**Phosphoproteome of rat L6 myotubes treated with thapsigargin (1 to 281 of 563)**

Rat L6 myotubes were treated with thapsigargin to mimic the rise in cytosolic calcium that accompanies muscle contraction. Thapsigargin irreversibly inhibits the SERCA pump, so calcium leaks from the endoplasmic reticulum into the cytosol; prolonged exposure also causes ER stress. Phosphopeptides from whole-cell lysates were compared with untreated myotubes by label-free mass spectrometry.

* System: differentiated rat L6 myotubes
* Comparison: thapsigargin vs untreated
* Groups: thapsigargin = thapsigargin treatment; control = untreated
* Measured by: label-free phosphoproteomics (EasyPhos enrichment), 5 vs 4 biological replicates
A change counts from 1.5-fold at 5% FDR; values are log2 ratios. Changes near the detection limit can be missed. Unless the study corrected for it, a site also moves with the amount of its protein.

Of 9249 phosphorylation sites tested, 426 were higher and 137 lower in “thapsigargin” than in “control”.

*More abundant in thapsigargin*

| Gene name | Site | Accession | Log2 fold change | q |
| --- | --- | --- | --- | --- |
| Ahnak2 | T1791 | F1LUD3 | +6.7 | 0.0006 |
| Dst | S2218 | D3ZC56 | +5.9 | 2e-05 |
| Cbx3 | S99 | Q5RJK5 | +4.8 | 0.006 |
| Washc2 | S1041 | Q80X08 | +4.6 | 0.004 |
| Ehbp1l1 | S1372 | A0A0G2K6R8 | +4.5 | 3e-06 |
| Pogz | S398 | D3ZV33 | +4.3 | 0.001 |
| Ccdc88a | S1434 | D3ZYD7 | +4.2 | 5e-05 |
| Mki67 | S1369 | D4A0Y6 | +4.2 | 0.002 |
| Ccdc88a | S1429 | D3ZYD7 | +4.1 | 2e-05 |
| Eif4ebp1 | T36 | Q62622 | +3.9 | 0.02 |
| R3hdm1 | T109 | F1LNT3 | +3.9 | 8e-05 |
| Gnl1 | S68 | Q6MG06 | +3.8 | 0.004 |
| Tmsb4x | T23 | P62329 | +3.7 | 0.0002 |
| Tmsb10 | T23 | P63312 | +3.7 | 0.0002 |
| Ahnak | S1874 | A0A0G2JUA5 | +3.6 | 0.0003 |
| Eif4g1 | S1073 | D4AD15 | +3.6 | 2e-05 |
| Hmga1 | S34 | Q8K585 | +3.6 | 9e-05 |
| Arhgdia | S34 | Q5XI73 | +3.6 | 2e-05 |
| Ppfia4 | S579 | Q91Z80 | +3.5 | 0.0001 |
| Ophn1 | S792 | P0CAX5 | +3.4 | 0.0002 |
| Dapk3 | S316 | O88764 | +3.4 | 5e-05 |
| Vasp | S319 | F7EWC1 | +3.1 | 0.001 |
| Myh10 | S1935 | Q9JLT0 | +3.1 | 0.0002 |
| Dst | S2221 | D3ZC56 | +3.1 | 0.006 |
| Arpp21 | T379 | D3ZQR3 | +3.0 | 2e-05 |
| Klc2 | S589 | B2GV74 | +3.0 | 0.002 |
| Clip1 | S192 | Q9JK25 | +3.0 | 3e-05 |
| Camk2g | S340 and/or S346 | P11730 | +3.0 | 3e-05 |
| Slc12a4 | S964 | Q63632 | +3.0 | 0.0001 |
| Nes | S903 | P21263 | +3.0 | 5e-05 |
| Q5RKH3 | S147 | Q5RKH3 | +2.9 | 0.001 |
| Serbp1 | S329 | Q6AXS5 | +2.9 | 0.002 |
| Ppfibp2 | S384 | G3V9H6 | +2.8 | 0.0004 |
| CEFIP | S879 | M0RD54 | +2.8 | 6e-05 |
| Nes | S635 | P21263 | +2.8 | 0.002 |
| Rab11fip5 | T161 | A0A0G2K1W1 | +2.8 | 0.0002 |
| Dpysl3 | S541 | Q62952 | +2.7 | 0.003 |
| Vim | T449 | P31000 | +2.7 | 0.0001 |
| Lmna | S633 | P48679 | +2.7 | 6e-05 |
| Ehbp1l1 | S1363 | A0A0G2K6R8 | +2.6 | 5e-05 |
| Mkrn2 | S366 | Q5XI23 | +2.6 | 0.002 |
| Camsap1 | S1374 | D3Z8E6 | +2.6 | 0.04 |
| Psmd2 | S17 | Q4FZT9 | +2.6 | 0.002 |
| Strn3 | S212 | P58405 | +2.6 | 0.0003 |
| Rtn4 | S244 | Q9JK11 | +2.6 | 0.02 |
| Klhl13 | S18 | F1LM44 | +2.5 | 0.0002 |
| Eef1d | S60 | Q68FR9 | +2.5 | 0.0002 |
| Ahnak2 | S5285 | F1LUD3 | +2.5 | 3e-05 |
| Vasp | S316 | F7EWC1 | +2.5 | 0.03 |
| Usp47 | S142 | F1MAA1 | +2.5 | 0.0002 |
| Sorbs2 | S130 | O35413 | +2.5 | 0.0008 |
| Klhl22 | S18 | D3ZZC3 | +2.5 | 0.0009 |
| Obscn | S5639 | A0A0G2JUP3 | +2.4 | 0.0006 |
| Ahnak2 | S3204 | F1LUD3 | +2.4 | 0.002 |
| Tmem109 | S239 | Q6AYQ4 | +2.4 | 0.007 |
| Ahnak2 | S3209 | F1LUD3 | +2.4 | 0.0002 |
| Ehbp1l1 | T1366 | A0A0G2K6R8 | +2.4 | 0.0006 |
| Ubxn2a | S154 | D3ZID8 | +2.4 | 0.002 |
| Tmem38b | S253 | Q68FV1 | +2.4 | 0.0001 |
| Psma1 | S247 | P18420 | +2.4 | 0.001 |
| Carhsp1 | T50 | Q9WU49 | +2.3 | 0.0001 |
| Pdap1 | T18 | Q62785 | +2.3 | 0.0007 |
| Cep170 | S679 | D3ZET9 | +2.3 | 0.003 |
| Tsc22d2 | T194 | A0A0G2K4L6 | +2.3 | 0.03 |
| Tjp1 | S215 | A0A0G2K2P5 | +2.2 | 9e-05 |
| Ahnak | S1807 | A0A0G2JUA5 | +2.2 | 0.002 |
| Arpp19 | S2 | Q712U5 | +2.2 | 0.0002 |
| R3hdm1 | S111 | F1LNT3 | +2.2 | 5e-05 |
| Nes | S642 | P21263 | +2.2 | 0.0002 |
| Slmap | S478 | P0C219 | +2.2 | 0.02 |
| Ano10 | S646 | D3ZF54 | +2.2 | 0.02 |
| Dapk3 | S313 | O88764 | +2.2 | 9e-05 |
| Tom1 | S405 | Q5XI21 | +2.2 | 0.002 |
| Styxl2 | T425 | D3ZRM0 | +2.2 | 0.003 |
| Ybx1/Ybx3 | T78 | P62961 | +2.2 | 0.001 |
| Ddx3x | S606 | A0A0G2K719 | +2.2 | 7e-05 |
| Tbc1d1 | S699 | D4AC16 | +2.1 | 0.0006 |
| Usp47 | S829 | F1MAA1 | +2.1 | 0.001 |
| Synpo2 | S544 | D4A702 | +2.1 | 8e-05 |
| Arhgef7 | S516 | O55043 | +2.1 | 0.0005 |
| Vapa | S164 | Q9Z270 | +2.1 | 0.0009 |
| Fam120a | S485 | D4AB03 | +2.1 | 0.001 |
| Iqsec1 | S107 | A0A0G2JUG7 | +2.1 | 0.001 |
| Cirbp | S150 | P60825 | +2.0 | 0.001 |
| Otud7b | S100 | D3ZH40 | +2.0 | 0.0001 |
| Ano10 | S651 | D3ZF54 | +2.0 | 0.0004 |
| Cast | S75 | P27321 | +2.0 | 0.0009 |
| Pja2 | S81 | Q63364 | +2.0 | 0.0003 |
| Rab11fip5 | S246 | A0A0G2K1W1 | +2.0 | 0.002 |
| Bet1 | S50 | Q62896 | +2.0 | 0.001 |
| Pnn | S66 | D3ZAY8 | +2.0 | 0.0005 |
| Mtss1 | S316 | A0A0G2K2D5 | +2.0 | 0.007 |
| Thrap3 | S211 | Q5M7V8 | +2.0 | 0.004 |
| Ahnak | S111 | A0A0G2JUA5 | +2.0 | 0.001 |
| Smc5 | S25 | D4A9F0 | +2.0 | 9e-05 |
| Lmna | S426 | P48679 | +1.9 | 0.005 |
| Tmsb10 | T34 | P63312 | +1.9 | 0.005 |
| Hdac6 | S940 | A0A8I6GM68 | +1.9 | 0.0003 |

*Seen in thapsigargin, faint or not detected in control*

| Symbol | Site | Accession | Replicates detected |
| --- | --- | --- | --- |
| Eif4b | T14 and/or S16 | Q5RKG9 | 5/5 |
| Srrm2 | S1893 and/or T1895 | A0A0G2K2M9 | 4/5 |
| Strn3 | S205 | P58405 | 5/5 |
| Ppp1r12b | S834 | D3ZIC4 | 5/5 |
| Otud7b | S104 | D3ZH40 | 5/5 |
| Ppfia4 | T577 | Q91Z80 | 5/5 |
| Rtn4 | T832 | Q9JK11 | 4/5 |
| Rtn4 | S836 | Q9JK11 | 4/5 |
| Ppp1r12b | S837 | D3ZIC4 | 5/5 |
| Ahnak2 | T4347 | F1LUD3 | 5/5 |
| Enah | S436 | A0A0G2K6I4 | 5/5 |
| Khdrbs1 | S58 | Q91V33 | 4/5 |
| Ahnak2 | S4351 | F1LUD3 | 5/5 |
| Rtn4 | T252 | Q9JK11 | 5/5 |
| Tjp1 | S1577 | A0A0G2K2P5 | 4/5 |
| Prrx1 | S169 | P63014 | 5/5 |
| Eea1 | S15 | F1LUA1 | 5/5 |
| Serbp1 | S327 | Q6AXS5 | 5/5 |
| Eif5b | T212 | B2GUV7 | 5/5 |
| Prrx1 | S167 | P63014 | 5/5 |
| Rb1cc1 | T642 | D3ZHK4 | 4/5 |
| Fsd1l | T497 | A0A0G2JZ60 | 4/5 |
| Cacnb1 | S183 | P54283 | 4/5 |
| Ehbp1l1 | S1370 | A0A0G2K6R8 | 4/5 |
| Bclaf1 | S884 and/or S885 | B1WC16 | 5/5 |
| Kif13a | S1414 | D3ZM20 | 5/5 |
| Yap1 | S112 | Q2EJA0 | 4/5 |
| Rbm8a | S42 | Q27W01 | 5/5 |
| Rab11fip5 | S65 | A0A0G2K1W1 | 5/5 |
| Fam120a | T386 | D4AB03 | 4/5 |
| Heatr6 | S706 | A1EC95 | 5/5 |
| Clint1 | S163 and/or S166 | Q6DGF2 | 5/5 |
| Clasp2 | S1273 | Q99JD4 | 4/5 |
| Map4 | S599 | Q5M7W5 | 4/5 |
| Fam117b | S168 | F1M8D5 | 4/5 |
| Fam117b | S170 | F1M8D5 | 4/5 |
| Cdc37l1 | S86 | Q5XIC3 | 5/5 |
| Dock7 | S24 | A0A0G2K3H2 | 5/5 |
| Cobl | T287 | D3ZUI5 | 4/5 |
| Atxn2 | S585 | F1M049 | 5/5 |
| Map2k4 | S53 | F1LP57 | 5/5 |
| Arfgap2 | S236 | Q3MID3 | 5/5 |
| Ahnak2 | S485 | F1LUD3 | 4/5 |
| Eif4b | S518 | Q5RKG9 | 4/5 |
| A0A0U1RRV0 | S175 | A0A0U1RRV0 | 5/5 |
| Atxn2 | S581 | F1M049 | 5/5 |
| Ahnak2 | S1562 | F1LUD3 | 4/5 |
| Cep43 | S326 | Q4V7C1 | 5/5 |
| Ttn | S353 | D4A8Y1 | 4/5 |
| Htatsf1 | S241 | D4A997 | 5/5 |
| Ahnak | S257 | A0A0G2JUA5 | 5/5 |
| Bcl9l | S933 | D4A0D9 | 5/5 |
| R3hdm1 | S299 | F1LNT3 | 5/5 |
| Cdc37l1 | S80 | Q5XIC3 | 5/5 |
| Ppp1r12a | S910 | Q10728 | 5/5 |
| Ahdc1 | S1178 | D4A5R3 | 5/5 |
| Srgap3 | S954 | F1M5M9 | 5/5 |
| Zfp318 | S1029 | F1M0H0 | 5/5 |
| Golga4 | S1928 | Q5U4E6 | 5/5 |
| Ahnak2 | S2356 | F1LUD3 | 5/5 |
| Amotl2 | S54 | G3V735 | 4/5 |
| Enah | S501 and/or S504 | A0A0G2K6I4 | 5/5 |
| Spast | S208 | B2RYN7 | 4/5 |
| Mtss1 | S322 | A0A0G2K2D5 | 4/5 |
| Fbxo30 | S158 | Q5XI67 | 5/5 |
| Srrm1 | S687 and/or S689 | B2RYB3 | 4/5 |
| Rab11fip5 | T249 | A0A0G2K1W1 | 4/5 |
| Mtdh | S294 | Q9Z1W6 | 5/5 |
| Ccdc88a | S1056 | D3ZYD7 | 4/5 |
| Strn3 | T149 and/or S152 | P58405 | 5/5 |
| Zmynd8 | S473 | A0A0G2K9F7 | 5/5 |
| Inppl1 | S922 | Q9WVR3 | 5/5 |
| Map1b | S601 | P15205 | 5/5 |
| Wdr48 | S335 | D3Z8C7 | 4/5 |
| Map2k4 | T51 | F1LP57 | 5/5 |
| Map1a | S1668 | P34926 | 5/5 |
| Ehbp1l1 | S601 and/or S606 | A0A0G2K6R8 | 5/5 |
| Tnks1bp1 | S847 | D3ZF26 | 4/5 |
| Cep170 | S20 and/or S23 | D3ZET9 | 5/5 |
| Camk2a | T337 | P11275 | 4/5 |
| Kmt2b | T2064 and/or S2066 | A0A0G2K1E3 | 4/5 |
| Hivep2 | S2420 and/or S2422 | Q00900 | 5/5 |
| Trip4 | S92 | B5DEP5 | 5/5 |
| Nek9 | S737 | A0A0G2K8N9 | 5/5 |
| Otud7b | S108 | D3ZH40 | 4/5 |
| Clip2 | S50 | O55156 | 4/5 |

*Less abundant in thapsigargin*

| Gene name | Residue | Protein id | Log2 fold change | q |
| --- | --- | --- | --- | --- |
| Srrm1 | S640 | B2RYB3 | -4.6 | 0.001 |
| Srpk2 | T331 | B1WBT4 | -4.4 | 0.003 |
| Sipa1l1 | T1591 | O35412 | -2.9 | 0.0001 |
| Synpo2l | S374 | D3ZZ68 | -2.9 | 0.03 |
| Sik1 | S437 | Q9R1U5 | -2.7 | 0.03 |
| Tbc1d10b | T139 | D3ZSY8 | -2.5 | 0.04 |
| Tjap1 | S334 | D3ZU31 | -2.5 | 0.0004 |
| Arhgap17 | T752 | Q99N37 | -2.5 | 0.01 |
| Naca | S328 | M0R9L0 | -2.4 | 8e-05 |
| Tfeb | S114 | F7F5J1 | -2.3 | 0.01 |
| Tfeb | S122 | F7F5J1 | -2.3 | 0.01 |
| Tfeb | S109 | F7F5J1 | -2.2 | 0.009 |
| Septin9 | T125 | Q9QZR6 | -2.1 | 9e-05 |
| Obscn | S6455 | A0A0G2JUP3 | -2.1 | 0.0008 |
| Obscn | T6451 | A0A0G2JUP3 | -2.1 | 0.002 |
| CEFIP | S884 | M0RD54 | -2.1 | 0.0001 |
| Tex2 | S170 | G3V9L1 | -2.1 | 0.002 |
| Slain2 | S59 | G3V6A2 | -2.0 | 0.01 |
| Larp6 | S447 and/or S451 | D3ZCR5 | -2.0 | 0.001 |
| Slain2 | S63 | G3V6A2 | -1.9 | 0.006 |
| Scrib | S1549 | D3ZWS0 | -1.9 | 0.01 |
| Hivep2 | S1067 | Q00900 | -1.9 | 0.008 |
| Filip1 | S990 | Q8K4T4 | -1.8 | 0.002 |
| Nfatc1 | S762 and/or S766 | D3ZE20 | -1.8 | 0.01 |
| Dock4 | S1767 | M0R6K4 | -1.8 | 0.008 |
| Scrib | S1555 | D3ZWS0 | -1.8 | 0.003 |
| Ppp1r13l | S73 | F1LW07 | -1.8 | 0.0006 |
| Osbpl3 | S436 | D3ZHZ3 | -1.8 | 0.01 |
| Slain2 | S55 | G3V6A2 | -1.7 | 0.006 |
| Nfatc1 | S239 | D3ZE20 | -1.7 | 0.0006 |
| Arhgef18 | S1138 | F1LT94 | -1.7 | 0.04 |
| Gigyf2 | S30 | A0A096MKC0 | -1.7 | 0.04 |
| Ahnak | S4893 | A0A0G2JUA5 | -1.6 | 0.005 |
| Itprid2 | S90 | D3ZLC3 | -1.5 | 0.02 |
| Mapk6 | S704 | P27704 | -1.4 | 0.001 |
| Camsap1 | S1154 | D3Z8E6 | -1.4 | 0.02 |
| Stau2 | S487 | Q68SB1 | -1.4 | 0.0002 |
| Ttn | T299 | D4A8Y1 | -1.4 | 0.0002 |
| Kank2 | T158 | D3ZD05 | -1.4 | 0.05 |
| Kif16b | S554 | A0A0G2K6V6 | -1.4 | 0.03 |
| Tns1 | S971 | F1LN42 | -1.4 | 0.001 |
| Mef2d | S192 | O89038 | -1.4 | 0.001 |
| Ttn | S301 | D4A8Y1 | -1.4 | 0.0002 |
| Styxl2 | S432 | D3ZRM0 | -1.3 | 0.01 |
| Kcnn3 | S124 | P70605 | -1.3 | 0.004 |
| Ppp1r13l | S81 | F1LW07 | -1.3 | 0.005 |
| Bag3 | S267 and/or S271 | Q5U2U8 | -1.3 | 0.002 |
| Hivep2 | S1047 | Q00900 | -1.3 | 0.01 |
| Dph1 | S418 | B2RYK2 | -1.3 | 0.02 |
| Ncor2 | S1183 | A0A0G2JU91 | -1.2 | 0.003 |
| Tnks1bp1 | S757 | D3ZF26 | -1.2 | 0.002 |
| Rgs3 | S716 | P49797 | -1.2 | 0.004 |
| Rgs3 | S713 | P49797 | -1.2 | 0.004 |
| Synpo2l | S929 | D3ZZ68 | -1.2 | 0.01 |
| Itprid2 | S326 and/or S330 | D3ZLC3 | -1.2 | 0.008 |
| Prcc | S265 | B2RYA6 | -1.2 | 0.02 |
| Pitpnm1 | S621 | Q5U2N3 | -1.2 | 0.001 |
| Sipa1l1 | S1586 | O35412 | -1.1 | 0.0006 |
| Svil | S226 | F1M155 | -1.1 | 0.002 |
| R3hdm2 | S329 | G3V9G7 | -1.1 | 0.04 |
| Hmga1 | S103 | Q8K585 | -1.1 | 0.03 |
| Nfatc4 | S213 | D3Z9H7 | -1.1 | 0.002 |
| Nfatc4 | S217 | D3Z9H7 | -1.1 | 0.002 |
| Tns1 | S982 | F1LN42 | -1.1 | 0.003 |
| Smcr8 | S497 | D3ZJR6 | -1.1 | 0.001 |
| Tns1 | S985 | F1LN42 | -1.1 | 0.004 |
| Fxr1 | S405 | Q5XI81 | -1.1 | 0.04 |
| Nckap5l | S496 | D3Z9A7 | -1.1 | 0.003 |
| Cbarp | S23 and/or S28 | F1MAS1 | -1.1 | 0.004 |
| Itsn2 | S908 | M0R7A6 | -1.1 | 0.001 |
| Tbc1d10b | S128 | D3ZSY8 | -1.1 | 0.03 |
| R3hdm1 | S337 | F1LNT3 | -1.1 | 0.02 |
| CEFIP | T921 | M0RD54 | -1.1 | 0.009 |
| Mast4 | S1183 | M0R3L1 | -1.1 | 0.02 |
| Itsn2 | S903 | M0R7A6 | -1.0 | 0.04 |
| Tns1 | S990 | F1LN42 | -1.0 | 0.03 |
| Carhsp1 | S32 | Q9WU49 | -1.0 | 0.02 |
| Arhgap29 | S166 and/or S171 | Q5PQJ5 | -1.0 | 0.008 |
| Svil | S219 | F1M155 | -1.0 | 0.003 |
| R3hdm2 | S324 | G3V9G7 | -1.0 | 0.02 |
| Ahnak | S4651 | A0A0G2JUA5 | -1.0 | 0.04 |
| Adcy9 | S691 | M0R5U4 | -1.0 | 0.008 |
| Adcy9 | S688 | M0R5U4 | -1.0 | 0.006 |
| Carhsp1 | S30 | Q9WU49 | -1.0 | 0.02 |
| Bag3 | S377 | Q5U2U8 | -1.0 | 0.007 |
| Alkbh5 | S385 | D3ZKD3 | -0.9 | 0.03 |
| Sos2 | T1262 | F1MAI3 | -0.9 | 0.05 |
| Mtcl1 | T1335 | D4A5D4 | -0.9 | 0.006 |
| Map3k7 | S455 | P0C8E4 | -0.9 | 0.01 |
| Tacc2 | S2529 | A0A0G2K598 | -0.9 | 0.02 |
| Pum2 | S82 | D3ZQL8 | -0.9 | 0.03 |
| R3hdm1 | S340 | F1LNT3 | -0.9 | 0.009 |
| Crtc3 | S328 | A0A0G2K1A6 | -0.9 | 0.004 |
| Map1b | S1420 | P15205 | -0.9 | 0.03 |
| Bag3 | S401 | Q5U2U8 | -0.9 | 0.01 |
| Osbpl3 | S439 | D3ZHZ3 | -0.8 | 0.02 |
| Kcnn3 | S160 | P70605 | -0.8 | 0.04 |

Sites rose on the calcium-responsive kinase CaMKII gamma (S340/S346) and on VASP (S319), together with 4E-BP1 T36 and eIF4G1 S1073 in the translation-initiation machinery. Transcription factor EB lost phosphorylation at S109, S114 and S122, and NFATc1, a calcium/calcineurin target, was also less phosphorylated.